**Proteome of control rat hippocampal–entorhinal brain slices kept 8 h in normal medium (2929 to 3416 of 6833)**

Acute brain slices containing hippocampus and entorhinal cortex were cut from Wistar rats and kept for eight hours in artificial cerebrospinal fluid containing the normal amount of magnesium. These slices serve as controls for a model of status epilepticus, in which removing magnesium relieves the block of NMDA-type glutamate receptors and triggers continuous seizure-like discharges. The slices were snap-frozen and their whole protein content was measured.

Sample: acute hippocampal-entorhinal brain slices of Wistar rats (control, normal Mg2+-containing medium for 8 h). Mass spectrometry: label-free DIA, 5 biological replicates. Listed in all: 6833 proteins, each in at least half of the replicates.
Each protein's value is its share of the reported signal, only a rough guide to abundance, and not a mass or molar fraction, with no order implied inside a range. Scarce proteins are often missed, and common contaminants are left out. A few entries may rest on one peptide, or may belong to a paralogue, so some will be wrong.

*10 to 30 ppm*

| gene name | description |
| --- | --- |
| A0A0G2JX93 | Signal transducer and activator of transcription 1 |
| A0A0G2K1F2 | Acetyl-CoA carboxylase |
| A0A0G2K1G0 | Mitochondrial fission regulator 2 |
| A0A1W2Q6I2 | Ubiquitinyl hydrolase 1 |
| A0A8I5ZZU1 | E3 ubiquitin-protein ligase |
| A0A8I6A5G9 | Ganglioside GM2 activator |
| A0A8I6AD19 | FAD synthase |
| A0A8I6AE36 | Peroxisomal biogenesis factor 19 |
| A0A8I6AFK4 | Enhancer of rudimentary homolog |
| A0A8I6AFV0 | Lysocardiolipin acyltransferase 1 |
| A0A8I6AHX1 | 4-hydroxy-2-oxoglutarate aldolase, mitochondrial |
| A0A8I6AJB8 | WAS/WASL-interacting protein family, member 2 |
| A0A8I6AR22 | Palmitoyltransferase |
| A0A8I6AS54 | hnRNP_Q_AcD domain-containing protein |
| A0A8I6B3J9 | GDNF family receptor alpha-2 |
| A0A8I6B4B1 | Dynactin subunit 5 |
| A0A8I6G299 | Acyl-CoA thioesterase 11 |
| A1i3 | Alpha-1-inhibitor 3 |
| Aacs | Acetoacetyl-CoA synthetase |
| Abca8a | ATP-binding cassette, subfamily A (ABC1), member 8a |
| Abcd3 | ATP-binding cassette sub-family D member 3 |
| Acbd6 | Acyl-CoA-binding domain-containing protein 6 |
| Adam10 | Disintegrin and metalloproteinase domain-containing protein 10 |
| Adcyap1r1 | Pituitary adenylate cyclase-activating polypeptide type I receptor |
| Adgrb3 | Adhesion G protein-coupled receptor B3 |
| Adgrg1 | Adhesion G-protein coupled receptor G1 |
| Adgrl2 | Adhesion G protein-coupled receptor L2 |
| Adprs | ADP-ribosylhydrolase like 2 |
| Akap12 | A-kinase anchor protein 12 |
| Akt1 | RAC-alpha serine/threonine-protein kinase |
| Akt3 | RAC-gamma serine/threonine-protein kinase |
| Amer2 | APC membrane recruitment protein 2 |
| Amt | Aminomethyltransferase |
| Ank1 | Ankyrin 1 |
| Ankrd28 | Ankyrin repeat domain 28 |
| Anks1a | Ankyrin repeat and sterile alpha motif domain-containing 1A |
| Ap1s1 | Adaptor-related protein complex 1 subunit sigma 1 |
| Apmap | Adipocyte plasma membrane-associated protein |
| Appl2 | DCC-interacting protein 13-beta |
| Arfgap2 | ADP-ribosylation factor GTPase-activating protein 2 |
| Arfgef1 | Brefeldin A-inhibited guanine nucleotide-exchange protein 1 |
| Arhgap21 | Rho GTPase-activating protein 21 |
| Arhgap23 | Rho GTPase-activating protein 23 |
| Arhgap25 | Rho GTPase-activating protein 25 |
| Arhgap26 | Rho GTPase-activating protein 26 |
| Arhgef9 | Rho guanine nucleotide exchange factor 9 |
| Arpc1b | Actin-related protein 2/3 complex subunit 1B |
| Arpp21 | cAMP-regulated phosphoprotein 21 |
| Arr3 | Arrestin-C |
| Arsa | Arylsulfatase A |
| Aspscr1 | ASPSCR1 tether for SLC2A4, UBX domain-containing |
| Atg2b | Autophagy-related 2B |
| Atg3 | Ubiquitin-like-conjugating enzyme ATG3 |
| Atg9a | Autophagy-related protein 9A |
| Atp12a | Potassium-transporting ATPase alpha chain 2 |
| Atp2c1 | Calcium-transporting ATPase type 2C member 1 |
| Atrn | Attractin |
| Babam2 | BRISC and BRCA1-A complex member 2 |
| Bax | Apoptosis regulator BAX |
| Begain | Brain-enriched guanylate kinase-associated protein |
| Brd4 | Bromodomain-containing 4 |
| Brk1 | BRICK1 subunit of SCAR/WAVE actin nucleating complex |
| Brox | BRO1 domain-containing protein BROX |
| Bzw2 | eIF5-mimic protein 1 |
| Ca14 | Carbonic anhydrase 14 |
| Ca4 | Carbonic anhydrase 4 |
| Cables1 | Cdk5 and Abl enzyme substrate 1 |
| Cacng2 | Voltage-dependent calcium channel gamma-2 subunit |
| Calcoco1 | Calcium-binding and coiled-coil domain-containing protein 1 |
| Camlg | Guided entry of tail-anchored proteins factor CAMLG |
| Camsap2 | Calmodulin-regulated spectrin-associated protein 2 |
| Camsap3 | Calmodulin-regulated spectrin-associated protein family, member 3 |
| Capn5 | Calpain-5 |
| Carhsp1 | Calcium-regulated heat stable protein 1 |
| Carm1 | Histone-arginine methyltransferase CARM1 |
| Carmil2 | Capping protein regulator and myosin 1 linker 2 |
| Cars2 | Cysteine--tRNA ligase |
| Cav1 | Caveolin-1 |
| Cbarp | CACN subunit beta-associated regulatory protein |
| Cbr1l3 | Carbonyl reductase (NADPH) |
| Ccar1 | Cell division cycle and apoptosis regulator 1 |
| Ccdc127 | Coiled-coil domain-containing protein 127 |
| Ccdc51 | Mitochondrial potassium channel |
| Ccdc6 | Coiled-coil domain-containing 6 |
| Ccdc88a | Coiled coil domain-containing 88A |
| Ccny | Cyclin Y |
| Ccs | Copper chaperone for superoxide dismutase |
| Cd99 | Cd99 protein |
| Cdk14 | Cyclin-dependent kinase 14 |
| Cdk16 | Cyclin-dependent kinase 16 |
| Celf1 | CUGBP Elav-like family member 1 |
| Cers1 | Longevity assurance-like protein 1 |
| Cfap46 | Cilia and flagella-associated protein 46 |
| Chchd4 | Mitochondrial intermembrane space import and assembly protein 40 |
| Chgb | Secretogranin-1 |
| Chkb | Choline/ethanolamine kinase |
| Chmp1b | Chmp1b protein |
| Chrm1 | Muscarinic acetylcholine receptor M1 |
| Chrm4 | Muscarinic acetylcholine receptor M4 |
| Ciapin1 | Anamorsin |
| Cirbp | Cold-inducible RNA-binding protein |
| Ckap4 | Cytoskeleton-associated protein 4 |
| Clcn3 | H(+)/Cl(-) exchange transporter 3 |
| Clcn4 | H(+)/Cl(-) exchange transporter 4 |
| Clic1 | Chloride intracellular channel protein 1 |
| Clic6 | Chloride intracellular channel protein 6 |
| Cluh | Clustered mitochondria protein homolog |
| Cmbl | Carboxymethylenebutenolidase homolog |
| Cmtm4 | CKLF-like MARVEL transmembrane domain-containing 4 |
| Cnih2 | Protein cornichon homolog 2 |
| Cnot1 | CCR4-NOT transcription complex, subunit 1 |
| Cnpy3 | Canopy FGF-signaling regulator 3 |
| Cnr1 | Cannabinoid receptor 1 |
| Cog3 | Conserved oligomeric Golgi complex subunit 3 |
| Coil | Coilin |
| Col4a2 | Collagen type IV alpha 2 chain |
| Cope | Coatomer subunit epsilon |
| Cops7b | COP9 (Constitutive photomorphogenic) homolog, subunit 7b (Arabidopsis thaliana) (Predicted), isoform CRA_b |
| Coq9 | Ubiquinone biosynthesis protein COQ9, mitochondrial |
| Cplx3 | Complexin 3 |
| Cpsf6 | Cleavage and polyadenylation specificity factor subunit 6 |
| Creld1 | Protein disulfide isomerase Creld1 |
| Crtc1 | CREB-regulated transcription coactivator 1 |
| Cryz | Quinone oxidoreductase |
| Cryzl1 | Crystallin zeta-like 1 |
| Csnk1d | Casein kinase I isoform delta |
| Cth | Cystathionine gamma-lyase |
| Ctps1 | CTP synthase |
| Ctps2 | CTP synthase 2 |
| Cul4b | Cullin 4B |
| Cuta | Protein CutA |
| Cyp51a1 | Lanosterol 14-alpha demethylase |
| D3ZAQ4 | Proteasome assembly chaperone 2 |
| D3ZKH2 | Protein MON2 homolog |
| D3ZNK1 | Metaxin |
| D4A567 | BUB3 mitotic checkpoint protein |
| D4AA19 | Rho-GAP domain-containing protein |
| Daam1 | Dishevelled-associated activator of morphogenesis 1 |
| Dagla | Diacylglycerol lipase-alpha |
| Dazap1 | DAZ-associated protein 1 |
| Dgkz | Diacylglycerol kinase zeta |
| Dhrs7b | Dehydrogenase/reductase SDR family member 7B |
| Dhx15 | RNA helicase |
| Dmac2l | ATP synthase subunit s, mitochondrial |
| Dmwd | DM1 locus, WD repeat-containing |
| Dnajc10 | DnaJ homolog subfamily C member 10 |
| Dnal1 | Dynein axonemal light chain 1 |
| Doc2a | Double C2-like domain-containing protein alpha |
| Dpm1 | Dolichol-phosphate mannosyltransferase subunit 1 |
| Ecpas | Ecm29 proteasome adaptor and scaffold |
| Edc4 | Enhancer of mRNA-decapping protein 4 |
| Ehd2 | EH domain-containing protein 2 |
| Eif2b3 | Translation initiation factor eIF2B subunit gamma |
| Eif2s3 | Eukaryotic translation initiation factor 2 subunit 3, X-linked |
| Elavl2 | ELAV-like protein 2 |
| Elovl5 | Very long chain fatty acid elongase 5 |
| Emc8 | ER membrane protein complex subunit 8 |
| Eml4 | EMAP-like 4 |
| ENSRNOG00000068816 | 39S ribosomal protein L50, mitochondrial |
| Entpd2 | Ectonucleoside triphosphate diphosphohydrolase 2 |
| Erlec1 | Endoplasmic reticulum lectin 1 |
| Evl | Ena/VASP-like protein |
| Exoc1 | Exocyst complex component 1 |
| Exoc6 | Exocyst complex component 6 |
| F7FA26 | SEC14 and spectrin domain-containing 1 |
| F8a1 | 40-kDa huntingtin-associated protein |
| Fam114a2 | Family with sequence similarity 114, member A2 |
| Fam120b | Family with sequence similarity 120B |
| Fam136a | Protein FAM136A |
| Fam185a | Family with sequence similarity 185, member A |
| Fam91a1 | Fam91a1 protein |
| Far1 | Fatty acyl-CoA reductase 1 |
| Fbxo7 | F-box only protein 7 |
| Fdft1 | Squalene synthase |
| Flii | Flightless I homolog (Drosophila) |
| Flnc | Filamin-C |
| Fnbp1 | Formin-binding protein 1 |
| Fnta | Protein farnesyltransferase/geranylgeranyltransferase type-1 subunit alpha |
| Fsd1l | Fibronectin type III and SPRY domain-containing 1-like |
| Ftl1 | Ferritin light chain 1 |
| Fxr1 | RNA-binding protein FXR1 |
| G3bp1 | G3BP stress granule assembly factor 1 |
| G3V824 | Insulin-like growth factor 2 receptor |
| G3V965 | 1-acylglycerol-3-phosphate O-acyltransferase 5 |
| Gabrb1 | Gamma-aminobutyric acid receptor subunit beta-1 |
| Gamt | Guanidinoacetate N-methyltransferase |
| Gas7 | Growth arrest-specific protein 7 |
| Gga3 | ADP-ribosylation factor-binding protein GGA3 |
| Gmds | GDP-mannose 4,6-dehydratase |
| Golga7 | Golgin subfamily A member 7 |
| Grhpr | Glyoxylate and hydroxypyruvate reductase |
| Grik2 | Glutamate receptor ionotropic, kainate 2 |
| Grm4 | Metabotropic glutamate receptor 4 |
| Grsf1 | G-rich RNA sequence-binding factor 1 |
| Gsdme | Gasdermin E |
| Gsta6 | Glutathione S-transferase A6 |
| Gtpbp1 | GTP-binding protein 1 |
| Gucy1a1 | Guanylate cyclase soluble subunit alpha-1 |
| Gucy2d | Guanylate cyclase 2D |
| Gys1 | Glycogen [starch] synthase, muscle |
| H1-9 | Histone H1.9 |
| Habp4 | Intracellular hyaluronan-binding protein 4 |
| Hccs | Holocytochrome c-type synthase |
| Hcfc1 | Host cell factor 1 |
| Hcn2 | Potassium/sodium hyperpolarization-activated cyclic nucleotide-gated channel 2 |
| Hddc2 | 5'-deoxynucleotidase HDDC2 |
| Hdhd5 | Haloacid dehalogenase-like hydrolase domain-containing 5 |
| Higd2a | HIG1 domain family, member 2A |
| Hmga1 | High mobility group protein HMG-I/HMG-Y |
| Hmgn2 | Non-histone chromosomal protein HMG-17 |
| Hnrnpul1 | Heterogeneous nuclear ribonucleoprotein U-like 1 |
| Hook3 | Hook microtubule-tethering protein 3 |
| Hsd11b1 | 11-beta-hydroxysteroid dehydrogenase 1 |
| Hsd17b11 | Estradiol 17-beta-dehydrogenase 11 |
| Hspa14 | Heat shock 70 kDa protein 14 |
| Hspa1a/Hspa1b | Heat shock 70 kDa protein 1A |
| Iba57 | Iron-sulfur cluster assembly factor IBA57 |
| Iglon5 | IgLON family member 5 |
| Ilvbl | 2-hydroxyacyl-CoA lyase 2 |
| Impdh2 | Inosine-5'-monophosphate dehydrogenase 2 |
| Inf2 | Inverted formin 2 |
| Iqsec3 | IQ motif and SEC7 domain-containing protein 3 |
| Itfg1 | T-cell immunomodulatory protein |
| Itm2b | Integral membrane protein 2B |
| Kcna4 | Potassium voltage-gated channel subfamily A member 4 |
| Kcnc2 | Voltage-gated potassium channel KCNC2 |
| Kcnip4 | Kv channel-interacting protein 4 |
| Kctd8 | Potassium channel tetramerisation domain containing 8 (Predicted) |
| Kif21b | Kinesin-like protein KIF21B |
| Kifap3 | Kinesin-associated protein 3 |
| Kifbp | KIF-binding protein |
| Kirrel3 | Kirre-like nephrin family adhesion molecule 3 |
| Kmt2d | [Histone H3]-lysine(4) N-methyltransferase |
| Kpna1 | Importin subunit alpha-5 |
| Ksr1 | Non-specific serine/threonine protein kinase |
| Lamtor1 | Ragulator complex protein LAMTOR1 |
| Lamtor3 | Ragulator complex protein LAMTOR3 |
| Larp1 | La ribonucleoprotein 1, translational regulator |
| Lingo2 | Leucine-rich repeat and Ig domain-containing 2 |
| Lnpep | Leucyl-cystinyl aminopeptidase |
| LOC501546 | LOC501546 protein |
| Lrfn1 | Leucine-rich repeat and fibronectin type III domain-containing protein 1 |
| Lrpap1 | Alpha-2-macroglobulin receptor-associated protein |
| Lrrc40 | Leucine-rich repeat-containing 40 |
| Lsm4 | U6 snRNA-associated Sm-like protein LSm4 |
| Lyrm9 | LYR motif-containing protein 9 |
| Lysmd2 | LysM domain-containing 2 |
| Lyz1 | Lysozyme C-1 |
| Lzic | Protein LZIC |
| Mad1l1 | Mitotic arrest deficient 1-like 1 |
| Magi2 | Membrane-associated guanylate kinase, WW and PDZ domain-containing protein 2 |
| Map7 | Microtubule-associated protein 7 |
| Marchf5 | Membrane-associated ring-CH-type finger 5 |
| Mark1 | Serine/threonine-protein kinase MARK1 |
| Mavs | Mitochondrial antiviral-signaling protein |
| Mbnl2 | Muscleblind-like protein 2 |
| Metap1 | Methionine aminopeptidase |
| Metap2 | Methionine aminopeptidase 2 |
| Micu1 | Calcium uptake protein 1, mitochondrial |
| Mlc1 | Modulator of VRAC current 1 |
| Mob2 | MOB kinase activator 2 |
| Mrpl22 | Large ribosomal subunit protein uL22m |
| Mrpl38 | Large ribosomal subunit protein mL38 |
| Mrps27 | Mitochondrial ribosomal protein S27 |
| Mrps33 | Mitochondrial ribosomal protein S33 |
| Mtss2 | MTSS I-BAR domain-containing 2 |
| Mvb12b | Multivesicular body subunit 12B |
| Mvd | Diphosphomevalonate decarboxylase |
| Myh11 | Myosin-11 |
| Myo1b | Unconventional myosin-Ib |
| Naa16 | N(alpha)-acetyltransferase 16, NatA auxiliary subunit |
| Nbas | NBAS subunit of NRZ tethering complex |
| Nck1 | Cytoplasmic protein |
| Ncln | BOS complex subunit NCLN |
| Nde1 | Nuclear distribution protein nudE homolog 1 |
| Ndel1 | Nuclear distribution protein nudE-like 1 |
| Ndufab1 | Acyl carrier protein |
| Ndufaf5 | Arginine-hydroxylase NDUFAF5, mitochondrial |
| Nebl | Nebulette |
| Nek7 | Serine/threonine-protein kinase Nek7 |
| Neu1 | Sialidase-1 |
| Niban2 | Protein Niban 2 |
| Nid2 | Nidogen-2 |
| Nkain4 | Sodium/potassium-transporting ATPase subunit beta-1-interacting protein |
| Nlgn1 | Neuroligin-1 |
| Nmt1 | Glycylpeptide N-tetradecanoyltransferase 1 |
| Nol3 | Nucleolar protein 3 |
| Nop56 | NOP56 ribonucleoprotein |
| Nova2 | NOVA alternative-splicing regulator 2 |
| Npc1 | NPC intracellular cholesterol transporter 1 |
| Nr2f2 | COUP transcription factor 2 |
| Nsmf | NMDA receptor synaptonuclear signaling and neuronal migration factor |
| Nucb2 | Nucleobindin-2 |
| Nucks1 | Nuclear ubiquitous casein and cyclin-dependent kinase substrate 1 |
| Nudcd3 | NudC domain-containing 3 |
| Nudt21 | Cleavage and polyadenylation specificity factor subunit 5 |
| Nudt9 | ADP-ribose pyrophosphatase, mitochondrial |
| Ociad2 | OCIA domain-containing 2 |
| Ocrl | Inositol polyphosphate 5-phosphatase OCRL |
| Opa3 | Optic atrophy 3 (autosomal recessive, with chorea and spastic paraplegia) |
| Osbpl10 | Oxysterol-binding protein |
| Osgep | tRNA N6-adenosine threonylcarbamoyltransferase |
| Pabpc4 | Polyadenylate-binding protein |
| Pacs2 | Phosphofurin acidic cluster sorting protein 2 |
| Pak5 | Serine/threonine-protein kinase PAK 5 |
| Paqr4 | Progestin and adipoQ receptor family member 4 |
| Pcbp3 | Poly(rC)-binding protein 3 |
| Pcnp | PEST proteolytic signal-containing nuclear protein |
| Pcp4l1 | Purkinje cell protein 4-like 1 |
| Pde10a | cAMP and cAMP-inhibited cGMP 3',5'-cyclic phosphodiesterase 10A |
| Pde12 | 2',5'-phosphodiesterase 12 |
| Pde4d | 3',5'-cyclic-AMP phosphodiesterase 4D |
| Penk | Proenkephalin-A |
| Pgm2 | Phosphoglucomutase 2 |
| Pgs1 | CDP-diacylglycerol--glycerol-3-phosphate 3-phosphatidyltransferase |
| Phkb | Phosphorylase b kinase regulatory subunit |
| Pik3c3 | Phosphatidylinositol 3-kinase catalytic subunit type 3 |
| Pik3r4 | Phosphoinositide 3-kinase regulatory subunit 4 |
| Pip4p2 | Type 2 phosphatidylinositol 4,5-bisphosphate 4-phosphatase |
| Pitpnm2 | Phosphatidylinositol transfer protein, membrane-associated 2 |
| Plac8 | Placenta-specific 8 |
| Plbd2 | Putative phospholipase B-like 2 |
| Plcd1 | 1-phosphatidylinositol 4,5-bisphosphate phosphodiesterase delta-1 |
| Plcg1 | 1-phosphatidylinositol 4,5-bisphosphate phosphodiesterase gamma-1 |
| Plch1 | Phosphoinositide phospholipase C |
| Plekhd1 | Pleckstrin homology domain-containing family D member 1 |
| Plscr3 | Phospholipid scramblase 3 |
| Pnpla6 | Patatin-like phospholipase domain-containing 6 |
| Poldip2 | DNA polymerase delta-interacting protein 2 |
| Porcn | Porcupine O-acyltransferase |
| Ppm1f | Protein phosphatase 1F |
| Ppox | Amine oxidase |
| Ppp1r11 | E3 ubiquitin-protein ligase PPP1R11 |
| Ppp2r2c | Serine/threonine-protein phosphatase 2A 55 kDa regulatory subunit B gamma isoform |
| Ppp2r5a | Serine/threonine-protein phosphatase 2A 56 kDa regulatory subunit |
| Ppp6r2 | Protein phosphatase 6, regulatory subunit 2 |
| Ppp6r3 | Protein phosphatase 6, regulatory subunit 3 |
| Prkg1 | cGMP-dependent protein kinase |
| Prph | Peripherin |
| Prps2 | Ribose-phosphate pyrophosphokinase 2 |
| Ptgfrn | Prostaglandin F2 receptor negative regulator |
| Ptp4a2 | Protein tyrosine phosphatase type IVA 2 |
| Ptpn23 | Tyrosine-protein phosphatase non-receptor type 23 |
| Ptpn5 | Tyrosine-protein phosphatase non-receptor type 5 |
| Ptpre | Receptor-type tyrosine-protein phosphatase epsilon |
| Ptprn | Receptor-type tyrosine-protein phosphatase-like N |
| Q62987 | Protein tyrosine phosphatase SH-PTP2 |
| Q6MG12 | Uncharacterized protein C6orf136 homolog |
| Q6P9U7 | L-lactate dehydrogenase |
| Q6QRP0 | Neuronal cell adhesion molecule short isoform |
| Q8VIB0 | Xrcc5 |
| Q91ZA9 | Amino acid transporter |
| Rab11fip2 | RAB11 family-interacting protein 2 |
| Rab33a | RAB33A, member RAS oncogene family |
| Rab34 | Ras-related protein Rab-34 |
| Rab9b | RAB9B, member RAS oncogene family |
| Ralb | Ras-related protein Ral-B |
| Ralgapa1 | Ral GTPase-activating protein subunit alpha-1 |
| Rangap1 | RAN GTPase-activating protein 1 |
| Rap2c | Ras-related protein Rap-2 |
| Rapgef4 | Rap guanine nucleotide exchange factor 4 |
| Rasa3 | Ras GTPase-activating protein 3 |
| Rbm8a | RNA-binding protein 8A |
| Rcc1 | Regulator of chromosome condensation 1 |
| Rcc2 | Regulator of chromosome condensation 2 |
| Rcn1 | Reticulocalbin 1 |
| Rer1 | Protein RER1 |
| Retreg2 | Reticulophagy regulator 2 |
| Rfk | Riboflavin kinase |
| Rhbdf1 | Inactive rhomboid protein 1 |
| Rims3 | Regulating synaptic membrane exocytosis protein 3 |
| Rmdn3 | Regulator of microtubule dynamics protein 3 |
| Rnf126 | RING-type E3 ubiquitin transferase |
| Rnf40 | E3 ubiquitin-protein ligase BRE1B |
| Rnmt | mRNA cap guanine-N(7) methyltransferase |
| Robo2 | Roundabout guidance receptor 2 |
| Rpl37a | Large ribosomal subunit protein eL43 |
| Rps6kc1 | Non-specific serine/threonine protein kinase |
| Rragd | Ras-related GTP-binding protein |
| Rsu1 | RCG55799, isoform CRA_a |
| Rusf1 | RUS family member 1 |
| S100a4 | Protein S100-A4 |
| Sacs | Sacsin molecular chaperone |
| Scfd2 | Sec1 family domain-containing 2 |
| Scn10a | Sodium channel protein type 10 subunit alpha |
| Sdc4 | Syndecan-4 |
| Sdk2 | Sidekick cell adhesion molecule 2 |
| Sec11c | Signal peptidase complex catalytic subunit SEC11C |
| Sec61a1 | Protein transport protein Sec61 subunit alpha isoform 1 |
| Selenof | Selenoprotein F |
| Selenot | Thioredoxin reductase-like selenoprotein T |
| Serpinb9 | Serpin family B member 9 |
| Setd3 | Actin-histidine N-methyltransferase |
| Sf3a1 | Splicing factor 3A subunit 1 |
| Sh2b1 | SH2B adapter protein 1 |
| Shisa6 | Shisa family member 6 |
| Skic8 | Superkiller complex protein 8 |
| Slc20a1 | Sodium-dependent phosphate transporter 1 |
| Slc22a23 | Solute carrier family 22 member 23 |
| Slc23a2 | Solute carrier family 23 member 2 |
| Slc4a3 | Anion exchange protein 3 |
| Slc7a10 | Asc-type amino acid transporter 1 |
| Slc7a14 | Solute carrier family 7, member 14 |
| Slc9a1 | Sodium/hydrogen exchanger 1 |
| Smcr8 | SMCR8-C9orf72 complex subunit |
| Smpdl3b | Acid sphingomyelinase-like phosphodiesterase |
| Snap47 | Synaptosomal-associated protein 47 |
| Snrpa | U1 small nuclear ribonucleoprotein A |
| Snrpb2 | RCG27500, isoform CRA_c |
| Snrpf | Sm protein F |
| Sntb1 | Syntrophin, basic 1 (Predicted) |
| Snx17 | Sorting nexin-17 |
| Snx6 | Sorting nexin |
| Sorcs2 | Sortilin-related VPS10 domain-containing receptor 2 |
| Sparcl1 | SPARC-like protein 1 |
| Spata2L | Similar to RIKEN cDNA 2610039E05 (Predicted), isoform CRA_a |
| Spcs3 | Signal peptidase complex subunit 3 |
| Srp68 | Signal recognition particle subunit SRP68 |
| Srp9 | Signal recognition particle 9 kDa protein |
| Srrm2 | Serine/arginine repetitive matrix 2 |
| Srrt | Arsenite-resistance protein 2 |
| Stard10 | StAR-related lipid transfer domain-containing 10 |
| Stim1 | Stromal interaction molecule 1 |
| Stmn3 | Stathmin-3 |
| Strbp | Spermatid perinuclear RNA-binding protein |
| Stx8 | Syntaxin-8 |
| Svop | Synaptic vesicle 2-related protein |
| Sytl3 | Synaptotagmin-like 3 |
| Taok1 | Serine/threonine-protein kinase TAO1 |
| Tars3 | Threonine--tRNA ligase |
| Tbc1d13 | TBC1 domain family, member 13 |
| Tbc1d25 | TBC1 domain family, member 25 |
| Tbce | Tubulin-specific chaperone E |
| Tbcel | Tubulin-specific chaperone cofactor E-like protein |
| Tbrg4 | FAST kinase domain-containing protein 4 |
| Tdrkh | RCG51933, isoform CRA_a |
| Tenm2 | Teneurin-2 |
| Tfrc | Transferrin receptor protein 1 |
| Thrap3 | Thyroid hormone receptor-associated protein 3 |
| Tia1 | TIA1 cytotoxic granule-associated RNA-binding protein |
| Tmed2 | Transmembrane emp24 domain-containing protein 2 |
| Tmem106b | Transmembrane protein 106B |
| Tmem14c | Transmembrane protein 14C |
| Tnks1bp1 | Tankyrase 1-binding protein 1 |
| Tns1 | Tensin 1 |
| Tnxb | Tenascin XB |
| Tomm40l | Mitochondrial import receptor subunit TOM40B |
| Tp53i11 | Tumor protein p53-inducible protein 11 |
| Tpp1 | Tripeptidyl-peptidase 1 |
| Trappc11 | Trafficking protein particle complex subunit 11 |
| Trhde | Thyrotropin-releasing hormone-degrading ectoenzyme |
| Tspan9 | Tetraspanin 9 |
| Tsr2 | Pre-rRNA-processing protein TSR2 homolog |
| Ttc19 | Tetratricopeptide repeat protein 19, mitochondrial |
| Ttc9b | Tetratricopeptide repeat domain 9B |
| Ttpal | Alpha tocopherol transfer protein-like |
| Ttr | Transthyretin |
| Tubg1 | Tubulin gamma-1 chain |
| Tubgcp4 | Gamma-tubulin complex component |
| Ube2j1 | Ubiquitin-conjugating enzyme E2, J1 |
| Ube3a | Ubiquitin-protein ligase E3A |
| Ube3c | HECT-type E3 ubiquitin transferase |
| Ube4a | Ubiquitin conjugation factor E4 A |
| Ubl4a | Ubiquitin-like protein 4A |
| Ubxn4 | UBX domain-containing protein 4 |
| Ubxn6 | UBX domain protein 6 |
| Ulk1 | Serine/threonine-protein kinase |
| Umps | Uridine 5'-monophosphate synthase |
| Unc5a | Netrin receptor UNC5A |
| Usp10 | Ubiquitin carboxyl-terminal hydrolase 10 |
| Usp24 | Ubiquitin-specific peptidase 24 |
| Usp32 | Ubiquitinyl hydrolase 1 |
| Usp47 | Ubiquitin carboxyl-terminal hydrolase 47 |
| Utrn | Utrophin |
| Vkorc1 | Vitamin K epoxide reductase complex subunit 1 |
| Vps13c | Vacuolar protein sorting 13 homolog C |
| Vps33a | Vacuolar protein sorting-associated protein 33A |
| Vwa8 | von Willebrand factor A domain-containing 8 |
| Washc2 | WASH complex subunit 2 |
| Washc5 | WASH complex subunit 5 |
| Wnk1 | Serine/threonine-protein kinase WNK1 |
| Yars2 | Tyrosine--tRNA ligase, mitochondrial |
| Zbed5 | Zinc finger BED-type containing 5 |
| Zfp706 | 4F5 domain-containing protein |
| Zfp839 | Zinc finger protein 839 |
| Zfr | Zinc finger RNA-binding protein |
| Zyx | Zyxin |
| Zzef1 | Zinc finger ZZ-type and EF-hand domain-containing 1 |